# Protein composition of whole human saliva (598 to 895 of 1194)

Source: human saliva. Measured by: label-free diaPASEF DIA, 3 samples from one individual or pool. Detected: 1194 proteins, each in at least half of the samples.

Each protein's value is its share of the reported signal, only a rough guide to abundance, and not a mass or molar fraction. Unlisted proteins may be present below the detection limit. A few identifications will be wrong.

Spectrin beta chain, non-erythrocytic 2 (SPTBN2): 120 ppm; Aspartate aminotransferase, mitochondrial (GOT2): 120 ppm; Acidic leucine-rich nuclear phosphoprotein 32 family member A (ANP32A): 120 ppm; UPI0000051344: 120 ppm; Small ribosomal subunit protein uS9 (RPS16): 120 ppm; Ubiquitin-like FUBI-ribosomal protein eS30 fusion protein (FAU): 120 ppm; Elongation factor Tu, mitochondrial (TUFM): 120 ppm; Large ribosomal subunit protein uL24 (RPL26): 120 ppm; Rho GTPase-activating protein 1 (ARHGAP1): 120 ppm; Glutaredoxin-1 (GLRX): 120 ppm.
Annexin A6 (ANXA6): 120 ppm; Cytochrome b-245 light chain (CYBA): 120 ppm; Heat shock 70 kDa protein 1-like (HSPA1L): 120 ppm, detected in 2 of 3; Histone H1.3 (H1-3): 120 ppm; Cytoplasmic FMR1-interacting protein 1 (CYFIP1): 120 ppm; LIM and SH3 domain protein 1 (LASP1): 120 ppm; UPI0001BEE383: 120 ppm; SERPINE1 mRNA-binding protein 1 (SERBP1): 120 ppm; 3-hydroxyisobutyryl-CoA hydrolase, mitochondrial (HIBCH): 120 ppm; Cytochrome b-c1 complex subunit 1, mitochondrial (UQCRC1): 120 ppm.
Protein disulfide-isomerase A6 (PDIA6): 120 ppm; Alpha-actinin-1 (ACTN1): 120 ppm; Septin-7 (SEPTIN7): 120 ppm; Adenosine 5'-monophosphoramidase HINT1 (HINT1): 120 ppm; Serine/threonine-protein phosphatase 2A 65 kDa regulatory subunit A alpha isoform (PPP2R1A): 120 ppm; Splicing factor, proline- and glutamine-rich (SFPQ): 120 ppm; Golgi membrane protein 1 (GOLM1): 120 ppm; Proliferation-associated protein 2G4 (PA2G4): 120 ppm; UPI0001DDB982: 120 ppm; Immunoglobulin heavy constant gamma 3 (IGHG3): 120 ppm.
UPI0001BEE5F3: 120 ppm; UPI0001BEE597: 120 ppm; Prostasin (PRSS8): 120 ppm; V-type proton ATPase subunit G 1 (ATP6V1G1): 120 ppm; Sulfide:quinone oxidoreductase, mitochondrial (SQOR): 110 ppm; Large ribosomal subunit protein eL38 (RPL38): 110 ppm; Folate receptor alpha (FOLR1): 110 ppm; GTPase KRas (KRAS): 110 ppm; Immunoglobulin kappa variable 1-17 (IGKV1-17): 110 ppm; UPI0000051BF1: 110 ppm.
Adenylate kinase isoenzyme 1 (AK1): 110 ppm; Enoyl-CoA hydratase, mitochondrial (ECHS1): 110 ppm; UPI00255746C7: 110 ppm; 14-3-3 protein theta (YWHAQ): 110 ppm; Glutathione synthetase (GSS): 110 ppm; UPI0001BEE733: 110 ppm; Cathepsin Z (CTSZ): 110 ppm; UPI00001BF01A: 110 ppm; UPI0001CC5B6F: 110 ppm; Immunoglobulin heavy variable 3-49 (IGHV3-49): 110 ppm.
Lactoylglutathione lyase (GLO1): 110 ppm; Probable non-functional immunoglobulin kappa variable 2D-24 (IGKV2D-24): 110 ppm; Cytosolic non-specific dipeptidase (CNDP2): 110 ppm; AP-1 complex subunit beta-1 (AP1B1): 110 ppm; Charged multivesicular body protein 4b (CHMP4B): 110 ppm; SUN domain-containing protein 2 (SUN2): 110 ppm; 26S proteasome regulatory subunit 4 (PSMC1): 110 ppm; Coatomer subunit delta (ARCN1): 110 ppm; Mesencephalic astrocyte-derived neurotrophic factor (MANF): 110 ppm; ATP synthase peripheral stalk subunit d, mitochondrial (ATP5PD): 110 ppm.
Leucine-rich alpha-2-glycoprotein (LRG1): 110 ppm; Aspartate aminotransferase, cytoplasmic (GOT1): 110 ppm; Acid ceramidase (ASAH1): 100 ppm; LIM domain only protein 7 (LMO7): 100 ppm; Protein disulfide-isomerase A4 (PDIA4): 100 ppm; Cell adhesion molecule CEACAM5 (CEACAM5): 100 ppm; Transmembrane protein 40 (TMEM40): 100 ppm; Alpha-1-acid glycoprotein 2 (ORM2): 100 ppm; Complement factor H (CFH): 100 ppm; UPI0001BEDFA8: 100 ppm.
Calcium-regulated heat-stable protein 1 (CARHSP1): 100 ppm; Calponin-3 (CNN3): 100 ppm; Polypyrimidine tract-binding protein 1 (PTBP1): 100 ppm; Heterochromatin protein 1-binding protein 3 (HP1BP3): 100 ppm; Thymidine phosphorylase (TYMP): 100 ppm; Stress-induced-phosphoprotein 1 (STIP1): 100 ppm; Eukaryotic translation initiation factor 1A, Y-chromosomal (EIF1AY): 100 ppm; Liver carboxylesterase 1 (CES1): 100 ppm; Heat shock 70 kDa protein 4 (HSPA4): 100 ppm; Carboxypeptidase E (CPE): 100 ppm.
Desmocollin-1 (DSC1): 100 ppm; Protein mab-21-like 4 (MAB21L4): 100 ppm; Immunoglobulin kappa variable 1-16 (IGKV1-16): 100 ppm; X-ray repair cross-complementing protein 5 (XRCC5): 100 ppm; Adenine phosphoribosyltransferase (APRT): 100 ppm; Small ribosomal subunit protein uS15 (RPS13): 100 ppm; Calponin-2 (CNN2): 100 ppm; Programmed cell death protein 6 (PDCD6): 100 ppm; Neutrophil collagenase (MMP8): 100 ppm; Isocitrate dehydrogenase [NADP] cytoplasmic (IDH1): 99 ppm.
Actin-binding LIM protein 1 (ABLIM1): 99 ppm; UPI000005134A: 99 ppm; Proteasome subunit beta type-6 (PSMB6): 99 ppm; Filamin-B (FLNB): 99 ppm; Thioredoxin-like protein 1 (TXNL1): 99 ppm; Heme-binding protein 2 (HEBP2): 99 ppm; Heterogeneous nuclear ribonucleoprotein Q (SYNCRIP): 99 ppm; D-3-phosphoglycerate dehydrogenase (PHGDH): 99 ppm; Spectrin alpha chain, non-erythrocytic 1 (SPTAN1): 98 ppm; Tubulin-specific chaperone A (TBCA): 98 ppm.
Eukaryotic translation initiation factor 4E (EIF4E): 98 ppm; Polyunsaturated fatty acid lipoxygenase ALOX12 (ALOX12): 97 ppm; Serpin B6 (SERPINB6): 97 ppm; Extracellular glycoprotein lacritin (LACRT): 97 ppm; Glutamate dehydrogenase 1, mitochondrial (GLUD1): 96 ppm; Calcium-activated chloride channel regulator 4 (CLCA4): 96 ppm; Immunoglobulin kappa variable 6D-21 (IGKV6D-21): 96 ppm; Small ribosomal subunit protein eS17 (RPS17): 95 ppm; Very long-chain specific acyl-CoA dehydrogenase, mitochondrial (ACADVL): 95 ppm; Interleukin-36 gamma (IL36G): 94 ppm.
Junctional adhesion molecule A (F11R): 94 ppm; Obg-like ATPase 1 (OLA1): 94 ppm; Long-chain-fatty-acid--CoA ligase 1 (ACSL1): 94 ppm; Vesicle-associated membrane protein 8 (VAMP8): 94 ppm; Proteasome subunit alpha type-1 (PSMA1): 93 ppm; Protein-arginine deiminase type-1 (PADI1): 93 ppm; Eukaryotic translation initiation factor 3 subunit C-like protein (EIF3CL): 93 ppm; Large ribosomal subunit protein eL32 (RPL32): 93 ppm; Immunoglobulin heavy variable 3-43D (IGHV3-43D): 92 ppm; Immunoglobulin heavy variable 1-46 (IGHV1-46): 92 ppm.
Beta/gamma crystallin domain-containing protein 1 (CRYBG1): 92 ppm; Sarcoplasmic/endoplasmic reticulum calcium ATPase 2 (ATP2A2): 92 ppm; Talin-1 (TLN1): 92 ppm; V-type proton ATPase subunit d 1 (ATP6V0D1): 91 ppm; Peptidyl-prolyl cis-trans isomerase FKBP3 (FKBP3): 91 ppm; Glucosidase 2 subunit beta (PRKCSH): 91 ppm; Transcription factor BTF3 (BTF3): 90 ppm; Guanine nucleotide-binding protein G(I)/G(S)/G(T) subunit beta-1 (GNB1): 90 ppm; Glutathione reductase, mitochondrial (GSR): 90 ppm; Mitogen-activated protein kinase 3 (MAPK3): 90 ppm.
Mitogen-activated protein kinase 13 (MAPK13): 90 ppm; Biliverdin reductase A (BLVRA): 89 ppm; Dipeptidyl peptidase 1 (CTSC): 89 ppm; Cytosol aminopeptidase (LAP3): 89 ppm; Zyxin (ZYX): 89 ppm; Cullin-associated NEDD8-dissociated protein 1 (CAND1): 88 ppm; Dynamin-2 (DNM2): 88 ppm; Cytochrome c1, heme protein, mitochondrial (CYC1): 88 ppm; Specifically androgen-regulated gene protein (SARG): 88 ppm; Plasminogen (PLG): 88 ppm.
Ubiquitin-conjugating enzyme E2 variant 1 (UBE2V1): 88 ppm; HLA class I histocompatibility antigen, A alpha chain (HLA-A): 88 ppm; Complement factor B (CFB): 88 ppm; Non-POU domain-containing octamer-binding protein (NONO): 87 ppm; Inter-alpha-trypsin inhibitor heavy chain H2 (ITIH2): 87 ppm; Cytochrome b-c1 complex subunit 7 (UQCRB): 87 ppm; Protein FAM3B (FAM3B): 87 ppm; Cytochrome b-c1 complex subunit 2, mitochondrial (UQCRC2): 87 ppm; Protein AMBP (AMBP): 87 ppm; PDZ and LIM domain protein 2 (PDLIM2): 86 ppm.
Delta-1-pyrroline-5-carboxylate dehydrogenase, mitochondrial (ALDH4A1): 86 ppm; Leucine-rich repeat-containing protein 59 (LRRC59): 85 ppm; Serine/arginine-rich splicing factor 7 (SRSF7): 85 ppm; T-complex protein 1 subunit zeta (CCT6A): 85 ppm; 26S proteasome non-ATPase regulatory subunit 2 (PSMD2): 85 ppm; Complement C4-A (C4A): 85 ppm; Small ribosomal subunit protein eS7 (RPS7): 84 ppm; Kinesin-1 heavy chain (KIF5B): 84 ppm; EH domain-containing protein 1 (EHD1): 83 ppm; Calumenin (CALU): 83 ppm.
Cytochrome c (CYCS): 83 ppm; Calmodulin-1 (CALM1): 83 ppm; Heterogeneous nuclear ribonucleoprotein L (HNRNPL): 83 ppm; Neutral alpha-glucosidase AB (GANAB): 83 ppm; Thioredoxin-dependent peroxide reductase, mitochondrial (PRDX3): 83 ppm; Succinyl-CoA:3-ketoacid coenzyme A transferase 1, mitochondrial (OXCT1): 82 ppm; ATP synthase F(1) complex subunit epsilon, mitochondrial (ATP5F1E): 82 ppm; UPI000005134B: 82 ppm; Enhancer of rudimentary homolog (ERH): 82 ppm; Proteasome subunit alpha type-6 (PSMA6): 81 ppm.
UPI00025830CC: 81 ppm; Ras-related protein Rab-18 (RAB18): 81 ppm; Uncharacterized protein C6orf132 (C6orf132): 81 ppm; Neutrophil cytosol factor 2 (NCF2): 80 ppm; 2,4-dienoyl-CoA reductase [(3E)-enoyl-CoA-producing], mitochondrial (DECR1): 80 ppm; Antithrombin-III (SERPINC1): 80 ppm; High mobility group nucleosome-binding domain-containing protein 4 (HMGN4): 80 ppm; Casein kinase I isoform alpha (CSNK1A1): 80 ppm; Drebrin-like protein (DBNL): 80 ppm; Peptidyl-glycine alpha-amidating monooxygenase (PAM): 80 ppm.
Alpha-2-HS-glycoprotein (AHSG): 80 ppm; T-complex protein 1 subunit alpha (TCP1): 79 ppm; Toll-interacting protein (TOLLIP): 79 ppm; Secreted frizzled-related protein 1 (SFRP1): 79 ppm; Proteasome subunit alpha type-7 (PSMA7): 79 ppm; Lysophospholipase D GDPD3 (GDPD3): 78 ppm; Ras-related protein Rab-5A (RAB5A): 78 ppm; Band 3 anion transport protein (SLC4A1): 78 ppm; Cytochrome c oxidase subunit 6C (COX6C): 78 ppm; Receptor-type tyrosine-protein phosphatase C (PTPRC): 78 ppm.
Ras-related protein Rab-5C (RAB5C): 77 ppm; T-complex protein 1 subunit delta (CCT4): 77 ppm; Endophilin-B2 (SH3GLB2): 77 ppm; Small nuclear ribonucleoprotein Sm D2 (SNRPD2): 77 ppm; V-set and immunoglobulin domain-containing protein 10-like (VSIG10L): 77 ppm; Glyoxylate reductase/hydroxypyruvate reductase (GRHPR): 76 ppm; Intercellular adhesion molecule 3 (ICAM3): 76 ppm; Syntaxin-7 (STX7): 76 ppm; Tax1-binding protein 3 (TAX1BP3): 76 ppm; Large ribosomal subunit protein uL29 (RPL35): 76 ppm.
Apoptosis-associated speck-like protein containing a CARD (PYCARD): 75 ppm; Prohibitin 1 (PHB1): 75 ppm; Catenin beta-1 (CTNNB1): 75 ppm; RNA-splicing ligase RtcB homolog (RTCB): 75 ppm; UPI00025B24D6: 74 ppm; Protein diaphanous homolog 1 (DIAPH1): 74 ppm; Ribonuclease T2 (RNASET2): 74 ppm; Growth factor receptor-bound protein 2 (GRB2): 74 ppm; Inorganic pyrophosphatase (PPA1): 74 ppm; Thiosulfate sulfurtransferase (TST): 74 ppm.
Immunoglobulin heavy variable 3-15 (IGHV3-15): 73 ppm; ATP-dependent RNA helicase DDX3X (DDX3X): 73 ppm; 26S proteasome non-ATPase regulatory subunit 11 (PSMD11): 73 ppm; S-formylglutathione hydrolase (ESD): 73 ppm; Vesicle-fusing ATPase (NSF): 73 ppm; Glyoxalase domain-containing protein 4 (GLOD4): 73 ppm; V-set and immunoglobulin domain-containing protein 8 (VSIG8): 72 ppm; Dehydrogenase/reductase SDR family member 1 (DHRS1): 72 ppm; Dolichyl-diphosphooligosaccharide--protein glycosyltransferase subunit 1 (RPN1): 72 ppm; Fumarate hydratase, mitochondrial (FH): 72 ppm.
Bisphosphoglycerate mutase (BPGM): 72 ppm; Ribosome-binding protein 1 (RRBP1): 72 ppm; Protein transport protein Sec24C (SEC24C): 71 ppm; Tumor protein D54 (TPD52L2): 71 ppm; UPI0001CC58EB: 70 ppm; GDP-L-fucose synthase (GFUS): 70 ppm; Single-stranded DNA-binding protein, mitochondrial (SSBP1): 70 ppm; ATP-dependent RNA helicase DDX39A (DDX39A): 70 ppm; Caspase-14 (CASP14): 70 ppm; UPI0000051347: 70 ppm.
Early endosome antigen 1 (EEA1): 70 ppm; Ras-related protein Rab-5B (RAB5B): 70 ppm; UPI000000AF91: 69 ppm; Uridine phosphorylase 1 (UPP1): 69 ppm; Acetyl-CoA acetyltransferase, mitochondrial (ACAT1): 69 ppm; Probable ATP-dependent RNA helicase DDX17 (DDX17): 69 ppm; Non-secretory ribonuclease (RNASE2): 69 ppm; UPI0001CC5780: 69 ppm; Endophilin-A2 (SH3GL1): 68 ppm; General vesicular transport factor p115 (USO1): 68 ppm.
Apolipoprotein A-IV (APOA4): 68 ppm; UPI00019FC771: 68 ppm, detected in 2 of 3; Large ribosomal subunit protein uL13 (RPL13A): 68 ppm; S-phase kinase-associated protein 1 (SKP1): 68 ppm; Putative protein-lysine deacylase ABHD14B (ABHD14B): 68 ppm; Voltage-gated monoatomic cation channel TMEM109 (TMEM109): 68 ppm; Glutaredoxin-3 (GLRX3): 68 ppm; Sorcin (SRI): 68 ppm; Large ribosomal subunit protein eL21 (RPL21): 68 ppm; Cytoplasmic dynein 1 heavy chain 1 (DYNC1H1): 68 ppm.
Kallikrein-7 (KLK7): 67 ppm; Vacuolar protein sorting-associated protein 35 (VPS35): 67 ppm; Cysteine and glycine-rich protein 1 (CSRP1): 67 ppm; Golgi-associated plant pathogenesis-related protein 1 (GLIPR2): 67 ppm; 1-phosphatidylinositol 4,5-bisphosphate phosphodiesterase delta-1 (PLCD1): 67 ppm; Alpha-ketoglutarate dehydrogenase component 4 (KGD4): 66 ppm; Microtubule-associated protein RP/EB family member 1 (MAPRE1): 66 ppm; Phenylalanine--tRNA ligase beta subunit (FARSB): 66 ppm; Heterogeneous nuclear ribonucleoprotein M (HNRNPM): 66 ppm; Phosphopentomutase (PGM2): 66 ppm.
Serine/threonine-protein phosphatase 2A 55 kDa regulatory subunit B alpha isoform (PPP2R2A): 66 ppm; Desmocollin-3 (DSC3): 65 ppm; UPI002553174E: 65 ppm; Protein FAM162A (FAM162A): 65 ppm; Striatin (STRN): 65 ppm; Filaggrin-2 (FLG2): 65 ppm; Pantetheine hydrolase VNN2 (VNN2): 65 ppm; Serine/arginine-rich splicing factor 1 (SRSF1): 65 ppm; Protein AHNAK2 (AHNAK2): 65 ppm; T-complex protein 1 subunit beta (CCT2): 64 ppm.
Large ribosomal subunit protein bL12m (MRPL12): 64 ppm; Thrombospondin-1 (THBS1): 64 ppm; X-ray repair cross-complementing protein 6 (XRCC6): 64 ppm; CAP-Gly domain-containing linker protein 1 (CLIP1): 64 ppm; Putative hydrolase DDAH2 (DDAH2): 64 ppm; Fibromodulin (FMOD): 63 ppm; Bifunctional phosphoribosylaminoimidazole carboxylase/phosphoribosylaminoimidazole succinocarboxamide synthetase (PAICS): 63 ppm; Kallikrein-14 (KLK14): 63 ppm; Neutrophil cytosol factor 4 (NCF4): 63 ppm; Protein BRICK1 (BRK1): 63 ppm.
182 kDa tankyrase-1-binding protein (TNKS1BP1): 62 ppm; Staphylococcal nuclease domain-containing protein 1 (SND1): 62 ppm; Importin subunit beta-1 (KPNB1): 62 ppm; Eukaryotic translation initiation factor 2 subunit 3 (EIF2S3): 62 ppm; Coatomer subunit alpha (COPA): 62 ppm; Serpin B10 (SERPINB10): 62 ppm; Threonine--tRNA ligase 1, cytoplasmic (TARS1): 62 ppm; Thioredoxin-related transmembrane protein 1 (TMX1): 62 ppm; Complement decay-accelerating factor (CD55): 62 ppm; Copper transport protein ATOX1 (ATOX1): 61 ppm.
1,4-alpha-glucan-branching enzyme (GBE1): 61 ppm; Ubiquitin carboxyl-terminal hydrolase 5 (USP5): 61 ppm; Major vault protein (MVP): 61 ppm; Small nuclear ribonucleoprotein Sm D3 (SNRPD3): 60 ppm; Dynactin subunit 1 (DCTN1): 60 ppm; Platelet-activating factor acetylhydrolase IB subunit beta (PAFAH1B1): 60 ppm; UPI00001BEB72: 60 ppm; Eukaryotic translation initiation factor 5 (EIF5): 59 ppm.